Title: mut-14 (MUTator), Caenorhabditis elegans [Q17978]

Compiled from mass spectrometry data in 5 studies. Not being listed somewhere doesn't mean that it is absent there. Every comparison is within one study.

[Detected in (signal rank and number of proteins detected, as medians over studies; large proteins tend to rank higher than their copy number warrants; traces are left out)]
  young adult  #3600 of 5400 (1 study)

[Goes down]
  UV-B (60 mJ/cm2, 6 h) vs mock treatment — whole L1 larvae of Caenorhabditis elegans (wild type N2) — 3.5x (n=5)
  adult day 12 vs adult day 2, both control RNAi — whole adult Caenorhabditis elegans worms fed E. coli HT115 — 1.9x (n=5)
  cisplatin (300 ug/ml, 6 h) vs untreated, in sek-1 mutants — 1-day-old adult Caenorhabditis elegans sek-1 mutant worms — 1.3x (n=4)

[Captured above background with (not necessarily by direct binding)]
  DAF-16::TurboID pull-down vs control line pull-down, wild-type background — streptavidin pull-downs of biotinylated proteins from whole Caenorhabditis elegans animals — 210x (n=3)
  DAF-16::TurboID pull-down in daf-2(e1370) vs control line pull-down — streptavidin pull-downs of biotinylated proteins from whole Caenorhabditis elegans animals — 180x (n=3)
  TurboID::NPP-14 pull-down vs TurboID::PIE-1 3'UTR control — TurboID proximity-labelling pull-downs from adult Caenorhabditis elegans — 2.9x (n=3)